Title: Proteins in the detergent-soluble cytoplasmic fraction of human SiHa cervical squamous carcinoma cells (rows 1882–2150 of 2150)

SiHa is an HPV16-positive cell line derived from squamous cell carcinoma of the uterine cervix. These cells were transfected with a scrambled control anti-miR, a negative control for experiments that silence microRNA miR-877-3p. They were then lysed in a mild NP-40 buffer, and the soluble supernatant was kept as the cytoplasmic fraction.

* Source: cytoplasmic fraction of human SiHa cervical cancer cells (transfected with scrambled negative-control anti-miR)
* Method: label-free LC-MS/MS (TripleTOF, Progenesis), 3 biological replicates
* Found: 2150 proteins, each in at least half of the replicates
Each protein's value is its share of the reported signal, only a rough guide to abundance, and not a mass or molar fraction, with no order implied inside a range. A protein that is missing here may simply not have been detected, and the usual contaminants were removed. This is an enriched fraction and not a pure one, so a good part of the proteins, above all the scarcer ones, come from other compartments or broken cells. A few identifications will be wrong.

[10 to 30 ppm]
* CDK2, Cyclin-dependent kinase 2 [P24941]
* CSTF2/CSTF2T, Cleavage stimulation factor subunit 2 [P33240]
* CTBP1, C-terminal-binding protein 1 [Q13363]
* DENR, Density-regulated protein [O43583]
* EFL1, Elongation factor-like GTPase 1 [Q7Z2Z2]
* EXOC6B, Exocyst complex component 6B [Q9Y2D4]
* FNTA, Protein farnesyltransferase/geranylgeranyltransferase type-1 subunit alpha [P49354]
* GGH, Gamma-glutamyl hydrolase [Q92820]
* HPCAL1, Hippocalcin-like protein 1 [P37235]
* M6PR, Cation-dependent mannose-6-phosphate receptor [P20645]
* MACROD1, ADP-ribose glycohydrolase MACROD1 [Q9BQ69]
* MIPEP, Mitochondrial intermediate peptidase [Q99797]
* NADK2/CYBRD1, NAD kinase 2, mitochondrial [Q4G0N4]
* PALLD, Palladin [Q8WX93]
* PPP2R2B, Serine/threonine-protein phosphatase 2A 55 kDa regulatory subunit B beta isoform [Q00005]
* SMS, Spermine synthase [P52788]

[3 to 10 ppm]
* ABCF3, ATP-binding cassette sub-family F member 3 [Q9NUQ8]
* ABHD10, Palmitoyl-protein thioesterase ABHD10, mitochondrial [Q9NUJ1]
* ADA, Adenosine deaminase [P00813]
* ADGB, Androglobin [Q8N7X0]
* ADI1, Acireductone dioxygenase [Q9BV57]
* ADISSP, Adipose-secreted signaling protein [Q9GZN8]
* ADNP, Activity-dependent neuroprotector homeobox protein [Q9H2P0]
* AFF1, AF4/FMR2 family member 1 [P51825]
* ANXA6, Annexin A6 [P08133]
* APLP2, Amyloid beta precursor like protein 2 [Q06481]
* ARFIP1, Arfaptin-1 [P53367]
* ARIH1, E3 ubiquitin-protein ligase ARIH1 [Q9Y4X5]
* ARMC10, Armadillo repeat-containing protein 10 [Q8N2F6]
* ARMT1, Damage-control phosphatase ARMT1 [Q9H993]
* ARRB1/ARRB2, Beta-arrestin-1 [P49407]
* ASAH1, Acid ceramidase [Q13510]
* ATP2C1, Calcium-transporting ATPase type 2C member 1 [P98194]
* ATP6V1H, V-type proton ATPase subunit H [Q9UI12]
* BAG1, BAG family molecular chaperone regulator 1 [Q99933]
* BAIAP2, BAR/IMD domain-containing adapter protein 2 [Q9UQB8]
* BCKDHB, 2-oxoisovalerate dehydrogenase subunit beta, mitochondrial [P21953]
* BOP1, Ribosome biogenesis protein BOP1 [Q14137]
* BRAT1, Integrator complex assembly factor BRAT1 [Q6PJG6]
* BRWD3, Bromodomain and WD repeat-containing protein 3 [Q6RI45]
* CACNG6, Voltage-dependent calcium channel gamma-6 subunit [Q9BXT2]
* CARMIL1, F-actin-uncapping protein LRRC16A [Q5VZK9]
* CASK, Peripheral plasma membrane protein CASK [O14936]
* CASP1/CARD16, Caspase-1 [P29466]
* CASP7, Caspase-7 [P55210]
* CCDC43, Coiled-coil domain-containing protein 43 [Q96MW1]
* CD9, CD9 antigen [P21926]
* CELF1, CUGBP Elav-like family member 1 [Q92879]
* CEP83, Centrosomal protein of 83 kDa [Q9Y592]
* CFAP69, Cilia- and flagella-associated protein 69 [A5D8W1]
* CHGB, Secretogranin-1 [P05060]
* CLPTM1, Putative lipid scramblase CLPTM1 [O96005]
* CLUH, Clustered mitochondria protein homolog [O75153]
* COASY, Bifunctional coenzyme A synthase [Q13057]
* COG5, Conserved oligomeric Golgi complex subunit 5 [Q9UP83]
* COPS3, COP9 signalosome complex subunit 3 [Q9UNS2]
* COPZ1, Coatomer subunit zeta-1 [P61923]
* CPSF7, Cleavage and polyadenylation specificity factor subunit 7 [Q8N684]
* CPT2, Carnitine O-palmitoyltransferase 2, mitochondrial [P23786]
* CSRNP1, Cysteine/serine-rich nuclear protein 1 [Q96S65]
* CWF19L1, CWF19-like protein 1 [Q69YN2]
* DBR1, Lariat debranching enzyme [Q9UK59]
* DDX19B, ATP-dependent RNA helicase DDX19B [Q9UMR2]
* DDX23, Probable ATP-dependent RNA helicase DDX23 [Q9BUQ8]
* DFFA, DNA fragmentation factor subunit alpha [O00273]
* DHX16, Pre-mRNA-splicing factor ATP-dependent RNA helicase DHX16 [O60231]
* DLG1, Disks large homolog 1 [Q12959]
* DNAH11, Dynein axonemal heavy chain 11 [Q96DT5]
* DNAH8, Dynein axonemal heavy chain 8 [Q96JB1]
* DNMT1, DNA (cytosine-5)-methyltransferase 1 [P26358]
* DOP1B, Protein DOP1B [Q9Y3R5]
* DRG1, Developmentally-regulated GTP-binding protein 1 [Q9Y295]
* DYNLRB1, Dynein light chain roadblock-type 1 [Q9NP97]
* EIF4G1, Eukaryotic translation initiation factor 4 gamma 1 [Q04637]
* EPM2AIP1, EPM2A-interacting protein 1 [Q7L775]
* EPS15, Epidermal growth factor receptor substrate 15 [P42566]
* ERH, Enhancer of rudimentary homolog [P84090]
* EXOSC10, Exosome complex component 10 [Q01780]
* FARSA, Phenylalanine--tRNA ligase alpha subunit [Q9Y285]
* FBLN1, Fibulin-1 [P23142]
* GBP1, Guanylate-binding protein 1 [P32455]
* GCN1, Stalled ribosome sensor GCN1 [Q92616]
* GLB1, Beta-galactosidase [P16278]
* GLUL, Glutamine synthetase [P15104]
* GOLGA1, Golgin subfamily A member 1 [Q92805]
* GTF2B, Transcription initiation factor IIB [Q00403]
* HAUS6, HAUS augmin-like complex subunit 6 [Q7Z4H7]
* HDGFL2, Hepatoma-derived growth factor-related protein 2 [Q7Z4V5]
* HERC4, Probable E3 ubiquitin-protein ligase HERC4 [Q5GLZ8]
* HMCES, Abasic site processing protein HMCES [Q96FZ2]
* HMGCL, Hydroxymethylglutaryl-CoA lyase, mitochondrial [P35914]
* HMOX1, Heme oxygenase 1 [P09601]
* HPF1, Histone PARylation factor 1 [Q9NWY4]
* HSP90AA2P, Heat shock protein HSP 90-alpha A2 [Q14568]
* IFIT5, Interferon-induced protein with tetratricopeptide repeats 5 [Q13325]
* IK, Protein Red [Q13123]
* ILKAP, Integrin-linked kinase-associated serine/threonine phosphatase 2C [Q9H0C8]
* KANK2, KN motif and ankyrin repeat domain-containing protein 2 [Q63ZY3]
* KPNA3, Importin subunit alpha-4 [O00505]
* LAMA5, Laminin subunit alpha-5 [O15230]
* LAMB3, Laminin subunit beta-3 [Q13751]
* LBR, Delta(14)-sterol reductase LBR [Q14739]
* MAGED2, Melanoma-associated antigen D2 [Q9UNF1]
* MALT1, Mucosa-associated lymphoid tissue lymphoma translocation protein 1 [Q9UDY8]
* MAN2B1, Lysosomal alpha-mannosidase [O00754]
* MAP1B, Microtubule-associated protein 1B [P46821]
* MAPKAPK2, MAP kinase-activated protein kinase 2 [P49137]
* MCAM, Cell surface glycoprotein MUC18 [P43121]
* MCU, Calcium uniporter protein, mitochondrial [Q8NE86]
* MEAK7, MTOR-associated protein MEAK7 [Q6P9B6]
* MGLL, Monoglyceride lipase [Q99685]
* MIA2, Melanoma inhibitory activity protein 2 [Q96PC5]
* MINPP1, Multiple inositol polyphosphate phosphatase 1 [Q9UNW1]
* MMUT, Methylmalonyl-CoA mutase, mitochondrial [P22033]
* MRPL1, Large ribosomal subunit protein uL1m [Q9BYD6]
* MRPL13, Large ribosomal subunit protein uL13m [Q9BYD1]
* MRPL19, Large ribosomal subunit protein bL19m [P49406]
* MRPL28, Large ribosomal subunit protein bL28m [Q13084]
* MRPL37, Large ribosomal subunit protein mL37 [Q9BZE1]
* MRPL9, Large ribosomal subunit protein bL9m [Q9BYD2]
* MRPS27, Small ribosomal subunit protein mS27 [Q92552]
* MRRF, Ribosome-recycling factor, mitochondrial [Q96E11]
* MRTO4, mRNA turnover protein 4 homolog [Q9UKD2]
* MTA1, Metastasis-associated protein MTA1 [Q13330]
* MTCH1, Mitochondrial carrier homolog 1 [Q9NZJ7]
* MTREX, Exosome RNA helicase MTR4 [P42285]
* MTX2, Metaxin-2 [O75431]
* MYO1B, Unconventional myosin-Ib [O43795]
* NAA10/NAA11, N-alpha-acetyltransferase 10 [P41227]
* NCAPG, Condensin complex subunit 3 [Q9BPX3]
* NCBP1, Nuclear cap-binding protein subunit 1 [Q09161]
* NCDN, Neurochondrin [Q9UBB6]
* NFU1, NFU1 iron-sulfur cluster scaffold homolog, mitochondrial [Q9UMS0]
* NIBAN3, Protein Niban 3 [Q86XR2]
* NIT1, Deaminated glutathione amidase [Q86X76]
* NLN, Neurolysin, mitochondrial [Q9BYT8]
* NOB1, RNA-binding protein NOB1 [Q9ULX3]
* NOP2, 28S rRNA (cytosine(4447)-C(5))-methyltransferase [P46087]
* NUP98, Nuclear pore complex protein Nup98-Nup96 [P52948]
* OCIAD1, OCIA domain-containing protein 1 [Q9NX40]
* OGA, Protein O-GlcNAcase [O60502]
* PARD6A/PARD6G/PARD6B, Partitioning defective 6 homolog alpha [Q9NPB6]
* PBXIP1, Pre-B-cell leukemia transcription factor-interacting protein 1 [Q96AQ6]
* PCBP2, Poly(rC)-binding protein 2 [Q15366]
* PDHX, Pyruvate dehydrogenase protein X component, mitochondrial [O00330]
* PDPR, Pyruvate dehydrogenase phosphatase regulatory subunit, mitochondrial [Q8NCN5]
* PLAA, Phospholipase A-2-activating protein [Q9Y263]
* PLD3, 5'-3' exonuclease PLD3 [Q8IV08]
* PMM2, Phosphomannomutase 2 [O15305]
* PNPLA6, Patatin-like phospholipase domain-containing protein 6 [Q8IY17]
* POLD3, DNA polymerase delta subunit 3 [Q15054]
* POLR2E, DNA-directed RNA polymerases I, II, and III subunit RPABC1 [P19388]
* PPIH, Peptidyl-prolyl cis-trans isomerase H [O43447]
* PPM1F, Protein phosphatase 1F [P49593]
* PQBP1, Polyglutamine-binding protein 1 [O60828]
* PRPF38A, Pre-mRNA-splicing factor 38A [Q8NAV1]
* PRPF4, U4/U6 small nuclear ribonucleoprotein Prp4 [O43172]
* PRPS2, Ribose-phosphate pyrophosphokinase 2 [P11908]
* PTGES2, Prostaglandin E synthase 2 [Q9H7Z7]
* PVR, Poliovirus receptor [P15151]
* PYCARD, Apoptosis-associated speck-like protein containing a CARD [Q9ULZ3]
* QPCTL, Glutaminyl-peptide cyclotransferase-like protein [Q9NXS2]
* RAB27B/RAB27A, Ras-related protein Rab-27B [O00194]
* RAB3GAP1, Rab3 GTPase-activating protein catalytic subunit [Q15042]
* RABEP2, Rab GTPase-binding effector protein 2 [Q9H5N1]
* RACGAP1, Rac GTPase-activating protein 1 [Q9H0H5]
* RALA, Ras-related protein Ral-A [P11233]
* RALB, Ras-related protein Ral-B [P11234]
* RAP1BL/RAP1B/RAP1A, Ras-related protein Rap-1b-like protein [A6NIZ1]
* RBM10, RNA-binding protein 10 [P98175]
* RFC2, Replication factor C subunit 2 [P35250]
* RFC4, Replication factor C subunit 4 [P35249]
* RIC8A, Chaperone Ric-8A [Q9NPQ8]
* RNF40/COG8/TRNT1, E3 ubiquitin-protein ligase BRE1B [O75150]
* RNMT, mRNA cap guanine-N(7) methyltransferase [O43148]
* RPE/RPEL1, Ribulose-phosphate 3-epimerase [Q96AT9]
* RPL36A, 60S ribosomal protein L36a [J3KQN4]
* RRAS2/RRAS, Ras-related protein R-Ras2 [P62070]
* SDSL, Serine dehydratase-like [Q96GA7]
* SEPTIN8, Septin-8 [Q92599]
* SGTA, Small glutamine-rich tetratricopeptide repeat-containing protein alpha [O43765]
* SIGMAR1, Sigma non-opioid intracellular receptor 1 [Q99720]
* SIRT1, NAD-dependent protein deacetylase sirtuin-1 [Q96EB6]
* SKOR1, SKI family transcriptional corepressor 1 [G3V5H7]
* SLC12A4/SLC12A6, Solute carrier family 12 member 4 [Q9UP95]
* SLC35B2, Adenosine 3'-phospho 5'-phosphosulfate transporter 1 [Q8TB61]
* SMAP1, Stromal membrane-associated protein 1 [Q8IYB5]
* SNRPA, U1 small nuclear ribonucleoprotein A [P09012]
* SPATS2L, SPATS2-like protein [Q9NUQ6]
* SQSTM1, Sequestosome-1 [Q13501]
* SRA1, Steroid receptor RNA activator 1 [Q9HD15]
* SRP19, Signal recognition particle 19 kDa protein [P09132]
* SRPK1, SRSF protein kinase 1 [Q96SB4]
* STAM/STAM2, Signal transducing adapter molecule 1 [Q92783]
* STAMBP, STAM-binding protein [O95630]
* STK39, STE20/SPS1-related proline-alanine-rich protein kinase [Q9UEW8]
* STRN3/STRN4, Striatin-3 [Q13033]
* STXBP2, Syntaxin-binding protein 2 [Q15833]
* TAP2, Antigen peptide transporter 2 [Q03519]
* TBL2, Transducin beta-like protein 2 [Q9Y4P3]
* TECR, Very-long-chain enoyl-CoA reductase [Q9NZ01]
* TGOLN2, Trans-Golgi network integral membrane protein 2 [O43493]
* TIA1, Cytotoxic granule associated RNA binding protein TIA1 [P31483]
* TKFC, Triokinase/FMN cyclase [Q3LXA3]
* TMX4, Thioredoxin-related transmembrane protein 4 [Q9H1E5]
* TOMM70, Mitochondrial import receptor subunit TOM70 [O94826]
* TPP1, Tripeptidyl-peptidase 1 [O14773]
* TRMT10C, tRNA methyltransferase 10 homolog C [Q7L0Y3]
* TSNAX, Translin-associated protein X [Q99598]
* UBE3A, Ubiquitin-protein ligase E3A [Q05086]
* UBXN1, UBX domain-containing protein 1 [Q04323]
* UCHL5, Ubiquitin carboxyl-terminal hydrolase isozyme L5 [Q9Y5K5]
* UNC80, Protein unc-80 homolog [Q8N2C7]
* USP9X, Ubiquitin carboxyl-terminal hydrolase 9X [Q93008]
* WDR26, WD repeat-containing protein 26 [Q9H7D7]
* WDR55, WD repeat-containing protein 55 [Q9H6Y2]
* WNT5A/WNT5B, Protein Wnt-5a [P41221]
* WWP2, NEDD4-like E3 ubiquitin-protein ligase WWP2 [O00308]
* XPO7, Exportin-7 [Q9UIA9]
* XRCC1, DNA repair protein XRCC1 [P18887]
* YTHDF2, YTH domain-containing family protein 2 [Q9Y5A9]
* ZC3H7B, Zinc finger CCCH domain-containing protein 7B [Q9UGR2]
* ZNRD2, Protein ZNRD2 [O60232]

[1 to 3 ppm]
* ABRAXAS2, BRISC complex subunit Abraxas 2 [Q15018]
* ATG3, Ubiquitin-like-conjugating enzyme ATG3 [Q9NT62]
* ATG7, Ubiquitin-like modifier-activating enzyme ATG7 [O95352]
* CARD14, Caspase recruitment domain-containing protein 14 [Q9BXL6]
* CD2AP, CD2-associated protein [Q9Y5K6]
* CENPV, Centromere protein V [Q7Z7K6]
* CPT1A, Carnitine O-palmitoyltransferase 1, liver isoform [P50416]
* CWC15, Spliceosome-associated protein CWC15 homolog [Q9P013]
* DNTTIP2, Deoxynucleotidyltransferase terminal-interacting protein 2 [Q5QJE6]
* ECT2, Protein ECT2 [Q9H8V3]
* FTL, Ferritin light chain [P02792]
* GCLC, Glutamate--cysteine ligase catalytic subunit [P48506]
* IPO11, Importin-11 [Q9UI26]
* ITGB5, Integrin beta-5 [P18084]
* LIG3, DNA ligase 3 [P49916]
* LYAR, Cell growth-regulating nucleolar protein [Q9NX58]
* METAP1, Methionine aminopeptidase 1 [P53582]
* MIER1, Mesoderm induction early response protein 1 [Q8N108]
* MSH3, DNA mismatch repair protein Msh3 [P20585]
* MTSS2, Protein MTSS 2 [Q765P7]
* MTX1, Metaxin-1 [Q13505]
* NDUFV1/DENND3, NADH dehydrogenase [ubiquinone] flavoprotein 1, mitochondrial [P49821]
* NF2, Merlin [P35240]
* P4HA1, Prolyl 4-hydroxylase subunit alpha-1 [P13674]
* PES1, Pescadillo homolog [O00541]
* PPP2R5C, Serine/threonine-protein phosphatase 2A 56 kDa regulatory subunit gamma isoform [Q13362]
* PRPF3, U4/U6 small nuclear ribonucleoprotein Prp3 [O43395]
* RAB31, Ras-related protein Rab-31 [Q13636]
* S100A9, Protein S100-A9 [P06702]
* SCAF4/SCAF8, SR-related and CTD-associated factor 4 [O95104]
* SCAMP3, Secretory carrier-associated membrane protein 3 [O14828]
* SEC23B, Protein transport protein Sec23B [Q15437]
* SH2D4A, SH2 domain-containing protein 4A [Q9H788]
* SKP2, S-phase kinase-associated protein 2 [Q13309]
* SMPD4, Sphingomyelin phosphodiesterase 4 [Q9NXE4]
* SPIN1, Spindlin-1 [Q9Y657]
* STBD1, Starch-binding domain-containing protein 1 [O95210]
* TUBB1, Tubulin beta-1 chain [Q9H4B7]
* TUBGCP2, Gamma-tubulin complex component 2 [Q9BSJ2]
* VPS9D1, VPS9 domain-containing protein 1 [Q9Y2B5]
* WDR82, WD repeat-containing protein 82 [Q6UXN9]
* XPOT, Exportin-T [O43592]
* YKT6, Synaptobrevin homolog YKT6 [O15498]
* ZNF354A/CASP12, Zinc finger protein 354A [O60765]

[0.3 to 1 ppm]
* NECTIN2, Nectin-2 [Q92692]
* PPID, Peptidyl-prolyl cis-trans isomerase D [Q08752]